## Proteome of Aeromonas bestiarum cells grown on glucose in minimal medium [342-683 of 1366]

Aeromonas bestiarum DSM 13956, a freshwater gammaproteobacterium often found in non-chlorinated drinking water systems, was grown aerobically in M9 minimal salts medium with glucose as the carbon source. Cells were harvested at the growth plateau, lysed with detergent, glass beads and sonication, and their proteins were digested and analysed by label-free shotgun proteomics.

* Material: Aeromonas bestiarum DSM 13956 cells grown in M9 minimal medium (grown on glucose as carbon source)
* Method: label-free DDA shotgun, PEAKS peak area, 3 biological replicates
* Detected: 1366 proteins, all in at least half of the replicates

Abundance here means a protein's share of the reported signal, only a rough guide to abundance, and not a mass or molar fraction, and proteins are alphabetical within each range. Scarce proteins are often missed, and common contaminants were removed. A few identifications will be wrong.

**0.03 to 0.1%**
* aceE, Pyruvate dehydrogenase E1 component
* aroA, 3-phosphoshikimate 1-carboxyvinyltransferase
* atpG, ATP synthase gamma chain
* ccmI, C-type cytochrome biogenesis protein CcmI
* ccoP, Cbb3-type cytochrome c oxidase subunit
* CK910_00045, DUF4136 domain-containing protein
* CK910_00110, Ligand-gated channel protein
* CK910_01995, Sulfate transporter subunit
* CK910_02005, Maltose acetyltransferase
* CK910_05320, Cytochrome C
* CK910_05335, TetR family transcriptional regulator
* CK910_06165, NAD(P) transhydrogenase subunit beta
* CK910_06920, Single-stranded DNA-binding protein
* CK910_08195, Aspartokinase
* CK910_10145, Molybdopterin adenylyltransferase
* CK910_10480, Ribosome assembly RNA-binding protein YhbY
* CK910_11335, Autonomous glycyl radical cofactor GrcA
* CK910_11345, Hemerythrin
* CK910_11505, Aspartate aminotransferase
* CK910_18880, Low-specificity L-threonine aldolase
* CK910_18970, NADH-quinone oxidoreductase
* CK910_19080, Type IV pilus biogenesis/stability protein PilW
* CK910_21155, Chemotaxis protein CheY
* fabZ, 3-hydroxyacyl-[acyl-carrier-protein] dehydratase FabZ
* ftsH, ATP-dependent zinc metalloprotease FtsH
* glk, Glucokinase
* hflK, Protein HflK
* metN, D-methionine ABC transporter ATP-binding protein
* nadK, NAD kinase
* panC, Pantothenate synthetase
* prpD, 2-methylcitrate dehydratase
* ribD, Riboflavin biosynthesis protein RibD
* rplQ, 50S ribosomal protein L17
* rplS, 50S ribosomal protein L19
* rpsR, 30S ribosomal protein S18
* sdhB, Succinate dehydrogenase iron-sulfur subunit
* tal, Transaldolase
* thiG, Thiazole synthase
* tpx, Thiol peroxidase
* trpD, Anthranilate phosphoribosyltransferase
* zipA, Cell division protein ZipA

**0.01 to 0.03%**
* accA, Acetyl-coenzyme A carboxylase carboxyl transferase subunit alpha
* accC, Biotin carboxylase
* aceF, Acetyltransferase component of pyruvate dehydrogenase complex
* ackA, Acetate kinase
* actP, Cation acetate symporter
* alaS, Alanine--tRNA ligase
* ald, Alanine dehydrogenase
* alr, Broad specificity amino-acid racemase
* arcA, Arginine deiminase
* argC, N-acetyl-gamma-glutamyl-phosphate reductase
* argF, Ornithine carbamoyltransferase
* argR, Arginine repressor
* aroC, Chorismate synthase
* aroQ, 3-dehydroquinate dehydratase
* aspA, Aspartate ammonia-lyase
* astA, Arginine N-succinyltransferase
* astE, Succinylglutamate desuccinylase
* azu, Azurin
* bioD, ATP-dependent dethiobiotin synthetase BioD
* carB, Carbamoyl-phosphate synthase large chain
* cbl, Transcriptional regulator Cbl
* CK910_00285, LLM class flavin-dependent oxidoreductase
* CK910_00330, Octaprenyl diphosphate synthase
* CK910_00340, Protein HflC
* CK910_00395, Uncharacterized protein
* CK910_00410, Methionine ABC transporter permease
* CK910_00480, Short chain dehydrogenase
* CK910_00510, YfbU family protein
* CK910_00725, RimJ/RimL family protein N-acetyltransferase
* CK910_01030, tRNA-modifying protein YgfZ
* CK910_01045, Uncharacterized protein
* CK910_01145, AsmA family protein
* CK910_01175, Glutamine ABC transporter ATP-binding protein
* CK910_01275, Uncharacterized protein
* CK910_01655, 1 4-alpha-glucan branching protein
* CK910_01740, Peroxidase
* CK910_01760, Transcriptional regulator
* CK910_01870, Uncharacterized protein
* CK910_01975, Sulfate ABC transporter ATP-binding protein
* CK910_02430, Molecular chaperone
* CK910_02465, Superoxide dismutase
* CK910_02580, Lrp/AsnC family transcriptional regulator
* CK910_02630, Gamma-glutamyl-gamma-aminobutyrate hydrolase
* CK910_02790, GNAT family N-acetyltransferase
* CK910_02845, Aerolysin family beta-barrel pore-forming toxin
* CK910_03010, Ribonuclease E/G
* CK910_03095, Pilus (MSHA type) biogenesis protein MshL
* CK910_03310, Oligopeptidase B
* CK910_03590, Rhodanese-like domain-containing protein
* CK910_03610, Transcriptional regulator
* CK910_03650, GNAT family N-acetyltransferase
* CK910_03910, Uncharacterized protein
* CK910_03940, BMP family ABC transporter substrate-binding protein
* CK910_03980, SAM-dependent methyltransferase
* CK910_04060, Glyoxalase
* CK910_04310, RNA-binding protein
* CK910_04630, Heat-shock protein IbpA
* CK910_04675, Beta sliding clamp
* CK910_04695, Amino acid ABC transporter ATP-binding protein
* CK910_04975, Delta-aminolevulinic acid dehydratase
* CK910_05455, YicC family protein
* CK910_05500, Thiol:disulfide interchange protein
* CK910_05855, Glutamine synthetase
* CK910_05870, Putrescine-binding periplasmic protein
* CK910_06140, Methyl-accepting chemotaxis protein
* CK910_06145, Outer membrane lipoprotein Blc
* CK910_06420, Uncharacterized protein
* CK910_06425, RidA family protein
* CK910_06580, Catalase
* CK910_06765, RNA chaperone/antiterminator CspA
* CK910_06950, Sugar ABC transporter substrate-binding protein
* CK910_07210, ClpXP protease specificity-enhancing factor
* CK910_07215, BON domain-containing protein
* CK910_07430, Serine protease
* CK910_08150, DUF416 domain-containing protein
* CK910_08160, Uncharacterized protein
* CK910_08675, Sigma D regulator
* CK910_08705, Chemotaxis protein CheX
* CK910_08710, Uncharacterized protein
* CK910_08780, Oligopeptide ABC transporter substrate-binding protein OppA
* CK910_08985, 4-alpha-glucanotransferase
* CK910_09015, NADP-dependent oxidoreductase
* CK910_09040, Lrp/AsnC family transcriptional regulator
* CK910_09065, 2OG-Fe(II) oxygenase
* CK910_09220, SPFH/Band 7/PHB domain protein
* CK910_09310, TetR/AcrR family transcriptional regulator
* CK910_09555, YCII domain-containing protein
* CK910_09715, Uncharacterized protein
* CK910_10050, Uncharacterized protein
* CK910_10195, Sulfite reductase
* CK910_10460, Flagellar motor protein PomA
* CK910_10655, L D-transpeptidase
* CK910_10800, Uncharacterized protein
* CK910_11270, Bifunctional metallophosphatase/5'-nucleotidase
* CK910_11520, YciK family oxidoreductase
* CK910_11900, Two-component system response regulator ArcA
* CK910_11910, 4-hydroxy-4-methyl-2-oxoglutarate aldolase
* CK910_11945, Threonine synthase
* CK910_11995, Peptidyl-prolyl cis-trans isomerase
* CK910_12065, SRPBCC domain-containing protein
* CK910_12105, Usp domain-containing protein
* CK910_12295, Uncharacterized protein
* CK910_12310, Ubiquinol oxidase subunit 2
* CK910_12615, TIGR02647 family protein
* CK910_12920, Amino acid ABC transporter ATP-binding protein
* CK910_12925, ABC transporter permease
* CK910_12955, Nucleoside diphosphate kinase regulator
* CK910_13395, Uncharacterized protein
* CK910_13645, Peptidase M35
* CK910_13760, Phosphoenolpyruvate synthase
* CK910_13830, Pilus assembly protein FimV
* CK910_13850, DedD protein
* CK910_14190, Homogentisate 1 2-dioxygenase
* CK910_14800, UPF0227 protein CK910_14800
* CK910_14885, Uncharacterized protein
* CK910_14985, Type VI secretion system tube protein Hcp
* CK910_15000, Uncharacterized protein
* CK910_15165, Rick_17kDa_Anti domain-containing protein
* CK910_15185, Leucine-responsive transcriptional regulator Lrp
* CK910_15580, Methionine gamma-lyase
* CK910_15715, Anaerobic glycerol-3-phosphate dehydrogenase subunit B
* CK910_15850, SpoVR family protein
* CK910_15890, Fumarate hydratase class I
* CK910_15990, Glycerol dehydrogenase
* CK910_16380, Ribonucleoside-diphosphate reductase
* CK910_16620, Uncharacterized protein
* CK910_16695, Uncharacterized protein
* CK910_16985, Nucleoid-associated protein CK910_16985
* CK910_17235, Knotted carbamoyltransferase YgeW
* CK910_17575, Aryl-phospho-beta-D-glucosidase
* CK910_17940, 5'-deoxynucleotidase CK910_17940
* CK910_17960, PilZ domain-containing protein
* CK910_18965, NADH-quinone oxidoreductase subunit F
* CK910_19075, Helix-turn-helix domain-containing protein
* CK910_19095, Aminopeptidase PepB
* CK910_19165, Lipoprotein NlpI
* CK910_19200, Acetoin utilization protein AcuB
* CK910_19335, Flagellar hook-associated protein 2
* CK910_19510, ABC transporter substrate-binding protein
* CK910_19645, Ecotin
* CK910_19650, Uncharacterized protein
* CK910_19845, Glutamate dehydrogenase
* CK910_19975, Molybdopterin molybdenumtransferase
* CK910_20285, Phosphoglucomutase (alpha-D-glucose-1 6-bisphosphate-dependent)
* CK910_20360, Probable transcriptional regulatory protein CK910_20360
* CK910_20390, ATP-dependent Zn protease
* CK910_20485, DUF465 domain-containing protein
* CK910_20505, Glutamate synthase
* CK910_20645, Uncharacterized protein
* CK910_20650, Uncharacterized protein
* CK910_21360, Transcriptional regulator HexR
* CK910_21760, Damage-inducible protein DinB
* CK910_21885, Patatin
* CK910_21895, Transcriptional regulator
* CK910_21915, OmpA-like domain-containing protein
* CK910_22010, Amino acid ABC transporter substrate-binding protein
* CK910_22085, Aldehyde dehydrogenase
* CK910_22165, MliC domain-containing protein
* CK910_22225, Murein L D-transpeptidase
* CK910_22240, Glycosyltransferase
* CK910_22305, Peptidase M13
* CK910_22555, Isocitrate dehydrogenase
* CK910_22605, FAD:protein FMN transferase
* CK910_22655, Uncharacterized protein
* CK910_22735, Type VI secretion system tube protein Hcp
* CK910_23510, Sigma-54-dependent Fis family transcriptional regulator
* CK910_23530, Peptidyl-prolyl cis-trans isomerase
* clpX, ATP-dependent Clp protease ATP-binding subunit ClpX
* coaD, Phosphopantetheine adenylyltransferase
* csrA, Translational regulator CsrA
* cysH, Phosphoadenosine 5'-phosphosulfate reductase
* def, Peptide deformylase
* djlA, Co-chaperone protein DjlA
* engB, Probable GTP-binding protein EngB
* fadB, Fatty acid oxidation complex subunit alpha
* fbp, Fructose-1 6-bisphosphatase class 1
* folD, Bifunctional protein FolD
* folE, GTP cyclohydrolase 1
* fsa, Fructose-6-phosphate aldolase
* ftsY, Signal recognition particle receptor FtsY
* ftsZ, Cell division protein FtsZ
* gabD, Succinate-semialdehyde dehydrogenase (NADP(+))
* galU, UTP--glucose-1-phosphate uridylyltransferase
* gcvH, Glycine cleavage system H protein
* glgA, Glycogen synthase
* glgB, 1 4-alpha-glucan branching enzyme GlgB
* glpX, Fructose-1 6-bisphosphatase
* gltX, Glutamate--tRNA ligase
* glyQ, Glycine--tRNA ligase alpha subunit
* grxD, Glutaredoxin
* gshB, Glutathione synthetase
* guaC, GMP reductase
* gyrA, DNA gyrase subunit A
* hemC, Porphobilinogen deaminase
* hemE, Uroporphyrinogen decarboxylase
* hslO, 33 kDa chaperonin
* hslU, ATP-dependent protease ATPase subunit HslU
* hslV, ATP-dependent protease subunit HslV
* ilvA, L-threonine dehydratase
* iscS, Cysteine desulfurase IscS
* kdsB, 3-deoxy-manno-octulosonate cytidylyltransferase
* lepB, Signal peptidase I
* leuC, 3-isopropylmalate dehydratase large subunit
* leuS, Leucine--tRNA ligase
* lgt, Phosphatidylglycerol--prolipoprotein diacylglyceryl transferase
* ligA, DNA ligase
* lolB, Outer-membrane lipoprotein LolB
* lptE, LPS-assembly lipoprotein LptE
* lysA, Diaminopimelate decarboxylase
* metE, 5-methyltetrahydropteroyltriglutamate--homocysteine methyltransferase
* mmsA, Methylmalonate-semialdehyde dehydrogenase (CoA acylating)
* modA, Molybdate ABC transporter substrate-binding protein
* mtnN, 5'-methylthioadenosine/S-adenosylhomocysteine nucleosidase
* nadE, Glutamine-dependent NAD(+) synthetase
* nfuA, Fe/S biogenesis protein NfuA
* nusB, Transcription antitermination protein NusB
* pdxH, Pyridoxine/pyridoxamine 5'-phosphate oxidase
* pepA, Probable cytosol aminopeptidase
* pepQ, Xaa-Pro dipeptidase
* pheA, Bifunctional chorismate mutase/prephenate dehydratase
* prfB, Peptide chain release factor 2
* prfC, Peptide chain release factor 3
* prpB, 2-methylisocitrate lyase
* psd, Phosphatidylserine decarboxylase proenzyme
* pseF, Pseudaminic acid cytidylyltransferase
* purD, Phosphoribosylamine--glycine ligase
* purU, Formyltetrahydrofolate deformylase
* pyrE, Orotate phosphoribosyltransferase
* rdgC, Recombination-associated protein RdgC
* ribH, 6 7-dimethyl-8-ribityllumazine synthase
* rlmB, 23S rRNA (guanosine-2'-O-)-methyltransferase RlmB
* rlpA, Endolytic peptidoglycan transglycosylase RlpA
* rpiA, Ribose-5-phosphate isomerase A
* rplN, 50S ribosomal protein L14
* rplT, 50S ribosomal protein L20
* rplU, 50S ribosomal protein L21
* rpsK, 30S ribosomal protein S11
* rpsQ, 30S ribosomal protein S17
* rpsT, 30S ribosomal protein S20
* rpsU, 30S ribosomal protein S21
* serS, Serine--tRNA ligase
* slmA, Nucleoid occlusion factor SlmA
* sucC, Succinate--CoA ligase
* surE, 5'-nucleotidase SurE
* tatA, Sec-independent protein translocase protein TatA
* thrB, Homoserine kinase
* typA, 50S ribosomal subunit assembly factor BipA
* tyrS, Tyrosine--tRNA ligase
* ychF, Ribosome-binding ATPase YchF
* yidC, Membrane protein insertase YidC
* zapD, Cell division protein ZapD

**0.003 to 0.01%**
* acpP, Acyl carrier protein
* aguA, Putative agmatine deiminase
* apt, Adenine phosphoribosyltransferase
* arsC, Arsenate reductase
* CK910_00690, FxsA protein
* CK910_01340, MarR family transcriptional regulator
* CK910_01755, Iron ABC transporter substrate-binding protein
* CK910_02435, PapC/FimD family outer membrane usher protein
* CK910_02530, Dipeptidase
* CK910_03230, CHRD domain-containing protein
* CK910_03895, DUF3313 domain-containing protein
* CK910_04560, Efflux transporter periplasmic adaptor subunit
* CK910_04685, Amino acid ABC transporter substrate-binding protein
* CK910_05005, DUF4382 domain-containing protein
* CK910_07100, Nucleotide-binding protein CK910_07100
* CK910_07795, ABC_trans_aux domain-containing protein
* CK910_10810, Magnesium/cobalt transporter CorC
* CK910_13440, Peptidyl-prolyl cis-trans isomerase
* CK910_14195, 2-keto-4-pentenoate hydratase
* CK910_14260, Uncharacterized protein
* CK910_15055, Type IV secretion protein DotU
* CK910_15085, Uncharacterized protein
* CK910_16145, Peptidase M17
* CK910_17975, Oligopeptide ABC transporter substrate-binding protein OppA
* CK910_20270, Murein transglycosylase B
* CK910_21040, Uncharacterized protein
* CK910_21390, Probable phosphatase CK910_21390
* CK910_21935, Uncharacterized protein
* CK910_22680, UPF0234 protein CK910_22680
* cutC, Copper homeostasis protein CutC
* dacB, D-alanyl-D-alanine carboxypeptidase/D-alanyl-D-alanine-endopeptidase
* dadA, D-amino acid dehydrogenase
* dcd, dCTP deaminase
* deoB, Phosphopentomutase
* deoC, Deoxyribose-phosphate aldolase
* fabA, 3-hydroxydecanoyl-[acyl-carrier-protein] dehydratase
* gloA, Aldoketomutase
* greA, Transcription elongation factor GreA
* gspD, Type II secretion system protein GspD
* hflD, High frequency lysogenization protein HflD homolog
* hldE, Bifunctional protein HldE
* htpX, Protease HtpX
* menB, 1 4-dihydroxy-2-naphthoyl-CoA synthase
* metAS, Homoserine O-succinyltransferase
* mgsA, Methylglyoxal synthase
* pspA, Phage shock protein PspA
* queF, NADPH-dependent 7-cyano-7-deazaguanine reductase
* rpoC, DNA-directed RNA polymerase subunit beta'
* rpoZ, DNA-directed RNA polymerase subunit omega
* ubiK, Ubiquinone biosynthesis accessory factor UbiK